## SWH1 – Oxysterol-binding protein homolog 1, Saccharomyces cerevisiae [P35845]

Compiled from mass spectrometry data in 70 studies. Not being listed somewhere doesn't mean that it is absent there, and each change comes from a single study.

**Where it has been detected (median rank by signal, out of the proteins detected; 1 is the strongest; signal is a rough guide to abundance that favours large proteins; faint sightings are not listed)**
- meiotic cells: #740 of 2600 (1 study)
- cultured cells: #1300 of 3500 (59 studies, middle half 1100 to 1700)
- colonies: #1600 of 2500 (1 study)

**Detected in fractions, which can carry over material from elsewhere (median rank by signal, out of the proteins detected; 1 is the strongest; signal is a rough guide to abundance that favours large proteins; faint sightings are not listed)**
- cultured cells, ER membranes, Rtn1 immunoisolation: #230 of 1600 (1 study)
- cultured cells, vacuoles: #340 of 1200 (3 studies, 300 to 390)
- cultured cells, carbonate-washed membranes: #590 of 2900 (1 study)
- cultured cells, crude membranes: #680 of 3500 (1 study)
- cultured cells, nucleus: #780 of 3400 (1 study)

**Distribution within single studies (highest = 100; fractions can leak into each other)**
- fractions of cultured cells: ER membranes, Rtn1 immunoisolation 100, carbonate-washed membranes 26, crude membranes 21, whole 20
- fractions of cultured cells: 3,000 g pellet 100, 6,000 g pellet 89, 1,000 g pellet 82, 12,000 g pellet 21, down to 24,000 g pellet 3

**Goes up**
- 37 °C for 30 min then recovery at 25 °C vs 25 °C, in soluble fraction of Saccharomyces cerevisiae cultures: 4x (n=3)
- 41°C for 4 h vs 25°C, in wild-type, in Saccharomyces cerevisiae BY4741 cells grown in YPD: 1.7x (n=3)
- ethanol vs glucose as carbon source, wild type, in Saccharomyces cerevisiae cells: 2x (n=4)
- 37 °C vs 23 °C in wild type, in mitochondria isolated from Saccharomyces cerevisiae YPH499 cells: 1.7x (n=4)

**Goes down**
- 46 °C for 30 min vs 25 °C, in soluble fraction of Saccharomyces cerevisiae cultures: quantified only in 25 °C (n=3)

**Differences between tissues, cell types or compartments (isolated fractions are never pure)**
- Elo3-isolated ER membranes vs whole cell lysate, in Saccharomyces cerevisiae cells expressing Elo3 bait grown in SCD complete medium: 2.3x higher (n=3)
- Rtn1-isolated ER membranes vs whole cell lysate, in Saccharomyces cerevisiae cells expressing Rtn1 bait grown in SCD complete medium: 2.1x higher (n=3)

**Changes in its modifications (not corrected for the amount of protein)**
- S394 phosphorylation (P35845): starvation vs exponential growth, in Saccharomyces cerevisiae BY4741 cells: 2.1x higher (n=2)
- S423 phosphorylation (P35845): starvation vs exponential growth, in Saccharomyces cerevisiae BY4741 cells: 3.3x higher (n=2)
- S442 phosphorylation (P35845): starvation vs exponential growth, in Saccharomyces cerevisiae BY4741 cells: 4.1x higher (n=2)
- S488 phosphorylation (P35845): 8 days of starvation vs exponential growth, both untreated, in Saccharomyces cerevisiae cells grown in SD medium: 2.5x higher (n=3)
- S490 phosphorylation (P35845): 8 days of starvation vs exponential growth, both untreated, in Saccharomyces cerevisiae cells grown in SD medium: 3.4x lower (n=3)
- S500 phosphorylation (P35845): nitrogen starvation vs exponential growth, wild type, in Saccharomyces cerevisiae wild-type cells grown in synthetic dextrose complete medium: 2.1x lower (n=6)
- S678 phosphorylation (P35845): heat shock vs exponential growth, both untreated, in Saccharomyces cerevisiae cells grown in SD medium: 2.5x higher (n=3)
- S678 phosphorylation (P35845): starvation vs exponential growth, in Saccharomyces cerevisiae BY4741 cells: 1.6x lower (n=2)
- S708 phosphorylation (P35845): starvation vs exponential growth, in Saccharomyces cerevisiae BY4741 cells: 1.6x higher (n=2)
- S712 phosphorylation (P35845): starvation vs exponential growth, in Saccharomyces cerevisiae BY4741 cells: 1.6x higher (n=2)
- S776 phosphorylation (P35845): nitrogen starvation vs exponential growth, wild type, in Saccharomyces cerevisiae wild-type cells grown in synthetic dextrose complete medium: 1.7x lower (n=6)
- T1053 phosphorylation (P35845): starvation vs exponential growth, in Saccharomyces cerevisiae BY4741 cells: 7.6x higher (n=2)
- T495 phosphorylation (P35845): rapamycin for 1 h vs untreated, in npr1 deletion cells, in Saccharomyces cerevisiae cells grown in synthetic dextrose complete medium: 2.4x higher (n=3)
- T694 phosphorylation (P35845): 8 days of starvation vs exponential growth, both untreated, in Saccharomyces cerevisiae cells grown in SD medium: 4.1x higher (n=3)